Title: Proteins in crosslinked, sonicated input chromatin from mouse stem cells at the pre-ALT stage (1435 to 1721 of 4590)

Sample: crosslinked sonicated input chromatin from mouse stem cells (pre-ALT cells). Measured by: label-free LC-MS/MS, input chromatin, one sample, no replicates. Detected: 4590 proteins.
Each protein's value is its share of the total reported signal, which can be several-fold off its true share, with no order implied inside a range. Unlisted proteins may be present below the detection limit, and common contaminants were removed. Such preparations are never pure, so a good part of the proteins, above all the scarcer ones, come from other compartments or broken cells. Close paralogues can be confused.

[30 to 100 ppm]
gene	protein id	protein	known location
Aamp	Q3TJ22	Angio-associated migratory cell protein	
Acaa1a/Acaa1b	Q921H8	3-ketoacyl-CoA thiolase A, peroxisomal	peroxisome
Acads	Q07417	Short-chain specific acyl-CoA dehydrogenase, mitochondrial	mitochondrion
Acat2	Q8CAY6	Acetyl-CoA acetyltransferase, cytosolic	cytoplasm and cytosol
Actr1b	Q8R5C5	Beta-centractin	cytoplasm and cytoskeleton
Ago2	Q8CJG0	Protein argonaute-2	cytoplasm and p-body
Agps	Q8C0I1	Alkyldihydroxyacetonephosphate synthase, peroxisomal	peroxisome
Ak4	Q9WUR9	Adenylate kinase 4, mitochondrial	mitochondrion
Akr1b8	P45377	Aldose reductase-related protein 2	cytoplasm
Aldoc	P05063	Fructose-bisphosphate aldolase C	
Anapc1	P53995	Anaphase-promoting complex subunit 1	
Anapc2	Q8BZQ7	Anaphase-promoting complex subunit 2	
Anp32e	P97822	Acidic leucine-rich nuclear phosphoprotein 32 family member E	cytoplasm and nucleus
Anxa5	P48036	Annexin A5	
Ap1m1	P35585	AP-1 complex subunit mu-1	Golgi and cytoplasmic vesicle
Apaf1	O88879	Apoptotic protease-activating factor 1	cytoplasm
Apobec3	Q99J72	DNA dC->dU-editing enzyme APOBEC-3	cytoplasm
Armc10	Q9D0L7	Armadillo repeat-containing protein 10	endoplasmic reticulum and mitochondrion
Arpc5	Q9CPW4	Actin-related protein 2/3 complex subunit 5	cytoplasm and cytoskeleton
Arpp19	P56212	cAMP-regulated phosphoprotein 19	cytoplasm
Ash2l	Q91X20	Set1/Ash2 histone methyltransferase complex subunit ASH2	nucleus
Asl	Q91YI0	Argininosuccinate lyase	
Atp13a1	Q9EPE9	Endoplasmic reticulum transmembrane helix translocase	endoplasmic reticulum
Atp5f1d	Q9D3D9	ATP synthase F(1) complex subunit delta, mitochondrial	mitochondrion
Atp6v0d1	P51863	V-type proton ATPase subunit d 1	membrane and lysosome
Baiap2	Q8BKX1	BAR/IMD domain-containing adapter protein 2	cytoplasm and membrane
Bax	Q07813	Apoptosis regulator BAX	mitochondrion and cytoplasm
Bcas2	Q9D287	Pre-mRNA-splicing factor SPF27	nucleus and nucleolus
Bcat1	P24288	Branched-chain-amino-acid aminotransferase, cytosolic	cytoplasm
Blvrb	Q923D2	Flavin reductase (NADPH)	cytoplasm
Brix1	Q9DCA5	Ribosome biogenesis protein BRX1 homolog	nucleus and nucleolus
Bsg	P18572	Basigin	cell membrane and photoreceptor inner segment
Ca2	P00920	Carbonic anhydrase 2	cytoplasm and cell membrane
Cab39	Q06138	Calcium-binding protein 39	cytoplasm
Camsap3	Q80VC9	Calmodulin-regulated spectrin-associated protein 3	cytoplasm and cytoskeleton
Capg	P24452	Macrophage-capping protein	nucleus and cytoplasm
Casp3	P70677	Caspase-3	cytoplasm
Casp9	Q8C3Q9	Caspase-9	
Ccar1	Q8CH18	Cell division cycle and apoptosis regulator protein 1	cytoplasm and perinuclear region
Cdk7	Q03147	Cyclin-dependent kinase 7	nucleus and cytoplasm
Cenpf	E9Q3P4	Centromere protein F	
Cep55	Q8BT07	Centrosomal protein of 55 kDa	cytoplasm and cytoskeleton
Cggbp1	Q8BHG9	CGG triplet repeat-binding protein 1	nucleus
Chaf1b	Q9D0N7	Chromatin assembly factor 1 subunit B	nucleus and cytoplasm
Chd1	P40201	Chromodomain-helicase-DNA-binding protein 1	nucleus and cytoplasm
Chd8	Q09XV5	Chromodomain-helicase-DNA-binding protein 8	nucleus
Chek1	O35280	Serine/threonine-protein kinase Chk1	nucleus and chromosome
Cmss1	Q9CZT6	Protein CMSS1	
Cnot10	Q8BH15	CCR4-NOT transcription complex subunit 10	cytoplasm and nucleus
Cnot3	Q8K0V4	CCR4-NOT transcription complex subunit 3	nucleus and cytoplasm
Cog4	Q8R1U1	Conserved oligomeric Golgi complex subunit 4	cytoplasm and cytosol
Coro1b	Q9WUM3	Coronin-1B	cytoplasm and cytoskeleton
Cpne3	Q8BT60	Copine-3	nucleus and cytoplasm
Cpsf3	Q9QXK7	Cleavage and polyadenylation specificity factor subunit 3	nucleus
Csnk1a1	Q8BK63	Casein kinase I isoform alpha	cytoplasm and cytoskeleton
Csnk2b	P67871	Casein kinase II subunit beta	nucleus
Cul1	Q9WTX6	Cullin-1	
Cwc22	Q8C5N3	Pre-mRNA-splicing factor CWC22 homolog	nucleus
Dap3	Q9ER88	Small ribosomal subunit protein mS29	mitochondrion
Dazap1	Q9JII5	DAZ-associated protein 1	cytoplasm and nucleus
Dcp1a	Q91YD3	mRNA-decapping enzyme 1A	cytoplasm and p-body
Dcps	Q9DAR7	m7GpppX diphosphatase	cytoplasm and nucleus
Ddx51	Q6P9R1	ATP-dependent RNA helicase DDX51	nucleus and nucleolus
Dhrs7b	Q99J47	Dehydrogenase/reductase SDR family member 7B	endoplasmic reticulum
Dhx16	G3X8X0	Pre-mRNA-splicing factor ATP-dependent RNA helicase DHX16	
Dhx29	Q6PGC1	ATP-dependent RNA helicase DHX29	cytoplasm
Dicer1	Q8R418	Endoribonuclease Dicer	cytoplasm
Dimt1	Q9D0D4	Dimethyladenosine transferase	nucleus and nucleoplasm
Dlgap5	Q8K4R9	Disks large-associated protein 5	nucleus and cytoplasm
Dnaaf10	Q8BGF3	Dynein axonemal assembly factor 10	dynein axonemal particle
Dnajb1	Q9QYJ3	DnaJ homolog subfamily B member 1	cytoplasm and nucleus
Dnmt3a	O88508	DNA (cytosine-5)-methyltransferase 3A	nucleus and chromosome
Dock6	Q8VDR9	Dedicator of cytokinesis protein 6	cytoplasm and perinuclear region
Drg2	Q9QXB9	Developmentally-regulated GTP-binding protein 2	nucleus and cytoplasm
Dusp9	Q7TNL7	Dual specificity protein phosphatase	
Dut	Q9CQ43	Deoxyuridine 5'-triphosphate nucleotidohydrolase	nucleus
Dvl2	Q60838	Segment polarity protein dishevelled homolog DVL-2	cell membrane and cytoplasm
Dync1li2	Q6PDL0	Cytoplasmic dynein 1 light intermediate chain 2	cytoplasm and cytoskeleton
Echs1	Q8BH95	Enoyl-CoA hydratase, mitochondrial	mitochondrion
Edc3	Q8K2D3	Enhancer of mRNA-decapping protein 3	cytoplasm and p-body
Ehd4	Q9EQP2	EH domain-containing protein 4	early endosome membrane and recycling endosome membrane
Eif2b1	Q99LC8	Translation initiation factor eIF2B subunit alpha	cytoplasm and cytosol
Eloc	P83940	Elongin-C	nucleus
Ephx1	Q9D379	Epoxide hydrolase 1	microsome membrane and endoplasmic reticulum
Eri1	Q7TMF2	3'-5' exoribonuclease 1	cytoplasm and nucleus
Ermp1	Q3UVK0	Endoplasmic reticulum metallopeptidase 1	endoplasmic reticulum
Erp44	Q9D1Q6	Endoplasmic reticulum resident protein 44	endoplasmic reticulum
Espl1	P60330	Separin	cytoplasm and nucleus
Esrrb	Q61539	Steroid hormone receptor ERR2	nucleus and cytoplasm
Exosc10	P56960	Exosome complex component 10	cytoplasm and nucleus
Exosc4	Q921I9	Exosome complex component RRP41	cytoplasm and nucleus
Exosc9	Q9JHI7	Exosome complex component RRP45	cytoplasm and nucleus
Fabp5	Q05816	Fatty acid-binding protein 5	cytoplasm and nucleus
Faf2	Q3TDN2	FAS-associated factor 2	cytoplasm and lipid droplet
Fbll1	Q80WS3	RNA 2'-O-methyltransferase FBLL1	nucleus and nucleolus
Fbxo38	Q8BMI0	F-box only protein 38	cytoplasm and cytosol
Fdxr	Q61578	NADPH:adrenodoxin oxidoreductase, mitochondrial	mitochondrion
Ftl1	P29391	Ferritin light chain 1	cytoplasm and cytoplasmic vesicle
Gab1	Q9QYY0	GRB2-associated-binding protein 1	
Gatad2b	Q8VHR5	Transcriptional repressor p66-beta	nucleus and chromosome
Gbf1	Q6DFZ1	Golgi-specific brefeldin A-resistance guanine nucleotide exchange factor 1	Golgi and endoplasmic reticulum
Gga2	Q6P5E6	ADP-ribosylation factor-binding protein GGA2	Golgi and endosome membrane
Git1	Q68FF6	ARF GTPase-activating protein GIT1	cytoplasm and presynapse
Glipr2	Q9CYL5	Golgi-associated plant pathogenesis-related protein 1	Golgi
Gnpda1	O88958	Glucosamine-6-phosphate deaminase 1	cytoplasm
Golga3	P55937	Golgin subfamily A member 3	cytoplasm and Golgi
Gsn	P13020	Gelsolin	cytoplasm and cytoskeleton
Gtf2b	P62915	Transcription initiation factor IIB	nucleus and chromosome
Gtf2f1	Q3THK3	General transcription factor IIF subunit 1	nucleus
Hdgfl2	Q3UMU9	Hepatoma-derived growth factor-related protein 2	cytoplasm and nucleus
Hectd1	Q69ZR2	E3 ubiquitin-protein ligase HECTD1	
Helb	Q6NVF4	DNA helicase B	nucleus and cytoplasm
Herc4	Q6PAV2	Probable E3 ubiquitin-protein ligase HERC4	cytoplasm and cytosol
Hibch	Q8QZS1	3-hydroxyisobutyryl-CoA hydrolase, mitochondrial	mitochondrion
Hk1	P17710	Hexokinase-1	mitochondrion and cytoplasm
Hnrnph3	D3Z3N4	Heterogeneous nuclear ribonucleoprotein H3	
Hnrnpul1	Q8VDM6	Heterogeneous nuclear ribonucleoprotein U-like protein 1	nucleus
Hsd17b10	O08756	3-hydroxyacyl-CoA dehydrogenase type-2	mitochondrion
Hsd17b11	Q9EQ06	Estradiol 17-beta-dehydrogenase 11	endoplasmic reticulum and lipid droplet
Hspbp1	Q99P31	Hsp70-binding protein 1	
Igf2bp2	Q5SF07	Insulin-like growth factor 2 mRNA-binding protein 2	nucleus and cytoplasm
Incenp	Q9WU62	Inner centromere protein	chromosome and centromere
Ints2	Q80UK8	Integrator complex subunit 2	nucleus and cytoplasm
Ints3	Q7TPD0	Integrator complex subunit 3	nucleus and cytoplasm
Ints4	Q8CIM8	Integrator complex subunit 4	nucleus and cytoplasm
Isy1	Q69ZQ2	Pre-mRNA-splicing factor ISY1 homolog	nucleus
Isyna1	Q9JHU9	Inositol-3-phosphate synthase 1	cytoplasm
Kdm3b	Q6ZPY7	Lysine-specific demethylase 3B	nucleus
Kif20b	Q80WE4	Kinesin-like protein KIF20B	nucleus and cytoplasm
Kpna3	O35344	Importin subunit alpha-4	cytoplasm and nucleus
Lama5	Q61001	Laminin subunit alpha-5	secreted and extracellular space
Lancl1	O89112	Glutathione S-transferase LANCL1	cytoplasm and cell membrane
Llgl2	Q3TJ91	LLGL scribble cell polarity complex component 2	cytoplasm
Lsg1	Q3UM18	Large subunit GTPase 1 homolog	cytoplasm and endoplasmic reticulum
Lsm12	Q9D0R8	Protein LSM12	cytoplasm
Lsm14a	Q8K2F8	Protein LSM14 homolog A	cytoplasm and p-body
Ltn1	Q6A009	E3 ubiquitin-protein ligase listerin	cytoplasm and cytosol
Maoa	Q64133	Amine oxidase [flavin-containing] A	mitochondrion
Max	P28574	Protein max	nucleus and cell projection
Mettl16	Q9CQG2	RNA N(6)-adenosine-methyltransferase METTL16	nucleus and cytoplasm
Mfap1b/Mfap1a	C0HKD9	Microfibrillar-associated protein 1B	nucleus
Morc2a	Q69ZX6	ATPase MORC2A	nucleus and cytoplasm
Morf4l1	P60762	Mortality factor 4-like protein 1	nucleus
Morf4l2	Q9R0Q4	Mortality factor 4-like protein 2	nucleus
Mrpl22	Q8BU88	Large ribosomal subunit protein uL22m	mitochondrion
Mrps23	Q8VE22	Small ribosomal subunit protein mS23	mitochondrion
Mrps35	Q8BJZ4	Small ribosomal subunit protein mS35	mitochondrion
Mrps9	Q9D7N3	Small ribosomal subunit protein uS9m	mitochondrion
Myo18a	Q9JMH9	Unconventional myosin-XVIIIa	Golgi and cytoplasm
Nacc1	Q7TSZ8	Nucleus accumbens-associated protein 1	nucleus and cytoplasm
Ncapg	E9PWG6	Non-SMC condensin I complex, subunit G	
Ncln	Q8VCM8	BOS complex subunit NCLN	endoplasmic reticulum
Ncoa5	Q91W39	Nuclear receptor coactivator 5	nucleus
Ndufb4	Q9CQC7	NADH dehydrogenase [ubiquinone] 1 beta subcomplex subunit 4	mitochondrion
Ndufs7	Q9DC70	NADH dehydrogenase [ubiquinone] iron-sulfur protein 7, mitochondrial	mitochondrion
Nemf	Q8CCP0	Ribosome quality control complex subunit NEMF	cytoplasm and cytosol
Nid2	O88322	Nidogen-2	secreted and extracellular space
Nifk	Q91VE6	MKI67 FHA domain-interacting nucleolar phosphoprotein	nucleus and nucleolus
Nipbl	Q6KCD5	Nipped-B-like protein	nucleus and chromosome
Nipsnap2	O55126	Protein NipSnap homolog 2	mitochondrion and cytoplasm
Nisch	Q80TM9	Nischarin	cell membrane and cytoplasm
Nmd3	Q99L48	60S ribosomal export protein NMD3	cytoplasm and nucleus
Nmt2	O70311	Glycylpeptide N-tetradecanoyltransferase 2	cytoplasm and membrane
Noc2l	Q9WV70	Nucleolar complex protein 2 homolog	nucleus and nucleoplasm
Nol10	Q5RJG1	Nucleolar protein 10	nucleus and nucleolus
Nol11	Q8BJW5	Nucleolar protein 11	nucleus and nucleolus
Nom1	Q3UFM5	Nucleolar MIF4G domain-containing protein 1	nucleus and nucleolus
Nploc4	P60670	Nuclear protein localization protein 4 homolog	cytoplasm and cytosol
Nup35	Q8R4R6	Nucleoporin NUP35	nucleus and nuclear pore complex
Nup88	Q8CEC0	Nuclear pore complex protein Nup88	nucleus and nuclear pore complex
Paf1	Q8K2T8	RNA polymerase II-associated factor 1 homolog	nucleus
Pafah1b3	Q61205	Platelet-activating factor acetylhydrolase IB subunit alpha1	cytoplasm
Pak4	Q8BTW9	Serine/threonine-protein kinase PAK 4	cytoplasm
Papola	Q61183	Poly(A) polymerase alpha	nucleus
Parn	Q8VDG3	Poly(A)-specific ribonuclease PARN	nucleus and cytoplasm
Pc	Q05920	Pyruvate carboxylase, mitochondrial	mitochondrion
Pdcd10	Q8VE70	Programmed cell death protein 10	cytoplasm and Golgi
Pdlim5	Q8CI51	PDZ and LIM domain protein 5	postsynaptic density and presynapse
Pdxdc1	Q99K01	Pyridoxal-dependent decarboxylase domain-containing protein 1	
Pecr	Q99MZ7	Peroxisomal trans-2-enoyl-CoA reductase	peroxisome
Pfkm	P47857	ATP-dependent 6-phosphofructokinase, muscle type	cytoplasm and cell projection
Pfkp	Q9WUA3	ATP-dependent 6-phosphofructokinase, platelet type	cytoplasm
Pgrmc1	O55022	Membrane-associated progesterone receptor component 1	microsome membrane and endoplasmic reticulum
Picalm	Q7M6Y3	Phosphatidylinositol-binding clathrin assembly protein	cell membrane and membrane
Pin4	Q9CWW6	Peptidyl-prolyl cis-trans isomerase NIMA-interacting 4	nucleus and nucleolus
Plcg2	Q8CIH5	1-phosphatidylinositol 4,5-bisphosphate phosphodiesterase gamma-2	membrane raft
Plekha7	Q3UIL6	Pleckstrin homology domain-containing family A member 7	cell junction and adherens junction
Plk1	Q07832	Serine/threonine-protein kinase PLK1	nucleus and chromosome
Plod2	Q9R0B9	Procollagen-lysine,2-oxoglutarate 5-dioxygenase 2	rough endoplasmic reticulum membrane
Pmpcb	Q9CXT8	Mitochondrial-processing peptidase subunit beta	mitochondrion
Pnpt1	Q8K1R3	Polyribonucleotide nucleotidyltransferase 1, mitochondrial	cytoplasm and mitochondrion
Pogz	Q8BZH4	Pogo transposable element with ZNF domain	nucleus and chromosome
Ppm1b	P36993	Protein phosphatase 1B	cytoplasm and cytosol
Ppp1cc	P63087	Serine/threonine-protein phosphatase PP1-gamma catalytic subunit	cytoplasm and nucleus
Ppp1r10	Q80W00	Serine/threonine-protein phosphatase 1 regulatory subunit 10	nucleus and chromosome
Ppp1r14b	Q62084	Protein phosphatase 1 regulatory subunit 14B	cytoplasm
Prim1	P20664	DNA primase small subunit	
Prkar2a	P12367	cAMP-dependent protein kinase type II-alpha regulatory subunit	cytoplasm and cell membrane
Prpf31	Q8CCF0	U4/U6 small nuclear ribonucleoprotein Prp31	nucleus and cajal body
Prpf38b	Q80SY5	Pre-mRNA-splicing factor 38B	nucleus
Prpf4	Q9DAW6	U4/U6 small nuclear ribonucleoprotein Prp4	nucleus
Prrc2a	Q7TSC1	Protein PRRC2A	cytoplasm and nucleus
Psmd9	Q9CR00	26S proteasome non-ATPase regulatory subunit 9	
Psmg1	Q9JK23	Proteasome assembly chaperone 1	cytoplasm and endoplasmic reticulum
Psrc1	Q9D0P7	Proline/serine-rich coiled-coil protein 1	cytoplasm and cytoskeleton
Ptpa	P58389	Serine/threonine-protein phosphatase 2A activator	cytoplasm and nucleus
Pus7	Q91VU7	Pseudouridylate synthase 7 homolog	nucleus
Pycr3	Q9DCC4	Pyrroline-5-carboxylate reductase 3	cytoplasm
Rab3gap2	Q8BMG7	Rab3 GTPase-activating protein non-catalytic subunit	cytoplasm and endoplasmic reticulum
Rab5a	Q9CQD1	Ras-related protein Rab-5A	cell membrane and early endosome membrane
Rbbp5	Q8BX09	Retinoblastoma-binding protein 5	nucleus
Rbm10	Q99KG3	RNA-binding protein 10	nucleus
Rbm22	Q8BHS3	Pre-mRNA-splicing factor RBM22	nucleus and cytoplasm
Rdh11	Q9QYF1	Retinol dehydrogenase 11	endoplasmic reticulum
Rexo4	Q6PAQ4	RNA exonuclease 4	nucleus and nucleolus
Riox2	Q8CD15	Ribosomal oxygenase 2	nucleus and nucleolus
Rnaseh2b	Q80ZV0	Ribonuclease H2 subunit B	nucleus
Rnps1	Q99M28	RNA-binding protein with serine-rich domain 1	nucleus and cytoplasm
Rpf1	Q7TND5	Ribosome production factor 1	nucleus and nucleolus
Rpf2	Q9JJ80	Ribosome production factor 2 homolog	nucleus and nucleolus
Rprd1b	Q9CSU0	Regulation of nuclear pre-mRNA domain-containing protein 1B	nucleus
Rps15	P62843	Small ribosomal subunit protein uS19	cytoplasm
Rtf1	A2AQ19	RNA polymerase-associated protein RTF1 homolog	nucleus and nucleoplasm
Samhd1	Q60710	Deoxynucleoside triphosphate triphosphohydrolase SAMHD1	nucleus and chromosome
Scfd1	Q8BRF7	Sec1 family domain-containing protein 1	cytoplasm and endoplasmic reticulum
Scp2	P32020	Sterol carrier protein 2	cytoplasm and peroxisome
Scrib	Q80U72	Protein scribble homolog	cell membrane and cell junction
Sec13	Q9D1M0	Protein SEC13 homolog	cytoplasmic vesicle and copii-coated vesicle membrane
Sec22b	O08547	Vesicle-trafficking protein SEC22b	endoplasmic reticulum and Golgi
Seh1l	Q8R2U0	Nucleoporin SEH1	chromosome and centromere
Sephs1	Q8BH69	Selenide, water dikinase 1	cell membrane and nucleus
Sfxn1	Q99JR1	Sideroflexin-1	mitochondrion
Slc25a11	Q9CR62	Mitochondrial 2-oxoglutarate/malate carrier protein	mitochondrion
Slc25a20	Q9Z2Z6	Mitochondrial carnitine/acylcarnitine carrier protein	mitochondrion
Sltm	Q8CH25	SAFB-like transcription modulator	nucleus
Smarcb1	Q9Z0H3	SWI/SNF-related matrix-associated actin-dependent regulator of chromatin subfamily B member 1	nucleus
Smndc1	Q8BGT7	Survival of motor neuron-related-splicing factor 30	nucleus and cajal body
Snx3	O70492	Sorting nexin-3	early endosome and cytoplasmic vesicle
Sord	Q64442	Sorbitol dehydrogenase	mitochondrion and cell projection
Sox2	P48432	Transcription factor SOX-2	nucleus and cytoplasm
Spin1	Q61142	Spindlin-1	nucleus and cytoplasm
Sptbn2	Q68FG2	Spectrin beta chain	
Srp54	P14576	Signal recognition particle subunit SRP54	nucleus and cytoplasm
Srpra	Q9DBG7	Signal recognition particle receptor subunit alpha	endoplasmic reticulum
Srsf10	Q9R0U0	Serine/arginine-rich splicing factor 10	nucleus
Srsf9	Q9D0B0	Serine/arginine-rich splicing factor 9	nucleus
Stn1	Q8K2X3	CST complex subunit STN1	nucleus and chromosome
Strn3	Q9ERG2	Striatin-3	cytoplasm and membrane
Sun1	Q9D666	SUN domain-containing protein 1	nucleus and cytoplasmic vesicle
Tars2	Q3UQ84	Threonine--tRNA ligase, mitochondrial	mitochondrion
Tasor	Q69ZR9	Protein TASOR	nucleus and chromosome
Tecr	Q9CY27	Very-long-chain enoyl-CoA reductase	endoplasmic reticulum
Thada	A8C756	tRNA (32-2'-O)-methyltransferase regulator THADA	
Thoc1	Q8R3N6	THO complex subunit 1	nucleus and nucleoplasm
Tmed9	Q99KF1	Transmembrane emp24 domain-containing protein 9	endoplasmic reticulum and Golgi
Tmem214	Q8BM55	Transmembrane protein 214	endoplasmic reticulum
Tpd52	Q62393	Tumor protein D52	
Trmt6	Q8CE96	tRNA (adenine(58)-N(1))-methyltransferase non-catalytic subunit TRM6	nucleus
Tsn	Q62348	Translin	cytoplasm and nucleus
Tubg1/Tubg2	P83887	Tubulin gamma-1 chain	cytoplasm and cytoskeleton
Txlng	Q8BHN1	Gamma-taxilin	nucleus and cytoplasm
Uap1l1	Q3TW96	UDP-N-acetylhexosamine pyrophosphorylase-like protein 1	
Uba3	Q8C878	NEDD8-activating enzyme E1 catalytic subunit	
Ube2o	Q6ZPJ3	(E3-independent) E2 ubiquitin-conjugating enzyme UBE2O	cytoplasm and nucleus
Ube3a	O08759	Ubiquitin-protein ligase E3A	cytoplasm and nucleus
Ube3c	Q80U95	Ubiquitin-protein ligase E3C	
Ubr7	Q8BU04	Putative E3 ubiquitin-protein ligase UBR7	
Ufd1	P70362	Ubiquitin recognition factor in ER-associated degradation protein 1	nucleus and cytoplasm
Urb2	E9Q7L1	URB2 ribosome biogenesis 2 homolog (S. cerevisiae)	
Usp28	Q5I043	Ubiquitin carboxyl-terminal hydrolase 28	nucleus and nucleoplasm
Utrn	E9Q6R7	Utrophin	
Vat1	Q62465	Synaptic vesicle membrane protein VAT-1 homolog	cytoplasm and mitochondrion
Wars1	P32921	Tryptophan--tRNA ligase, cytoplasmic	cytoplasm
Wdr31	Q9JHB4	WD repeat-containing protein 31	
Wdr33	Q8K4P0	pre-mRNA 3' end processing protein WDR33	nucleus
Wdr46	Q9Z0H1	WD repeat-containing protein 46	nucleus and nucleolus
Wnk1	P83741	Serine/threonine-protein kinase WNK1	cytoplasm and nucleus
Wtap	Q9ER69	Pre-mRNA-splicing regulator WTAP	nucleus and nucleoplasm
Xpo4	Q9ESJ0	Exportin-4	cytoplasm and nucleus
Xrcc1	Q60596	DNA repair protein XRCC1	nucleus and chromosome
Ylpm1	Q9R0I7	YLP motif-containing protein 1	nucleus
Yy1	Q00899	Transcriptional repressor protein YY1	nucleus and cytoplasm
Zc3hc1	Q80YV2	Zinc finger C3HC-type protein 1	nucleus
Zmym2	Q9CU65	Zinc finger MYM-type protein 2	nucleus
Znf326	O88291	DBIRD complex subunit ZNF326	nucleus
Znf462	B1AWL2	Zinc finger protein 462	nucleus
Zw10	O54692	Centromere/kinetochore protein zw10 homolog	cytoplasm and endoplasmic reticulum